# PTBP2 – Polypyrimidine tract binding protein 2, Sus scrofa

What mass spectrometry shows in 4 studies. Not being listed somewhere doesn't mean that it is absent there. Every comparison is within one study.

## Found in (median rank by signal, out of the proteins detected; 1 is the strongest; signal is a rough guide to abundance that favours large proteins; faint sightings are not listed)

- oocytes | rank 500 of 1700 (1 study)
- cerebral cortex | rank 1500 of 4600 (1 study)
- pancreas | rank 2100 of 6900 (1 study)
- caudate nucleus | rank 2400 of 5100 (1 study)
- left atrium | rank 3700 of 5200 (1 study)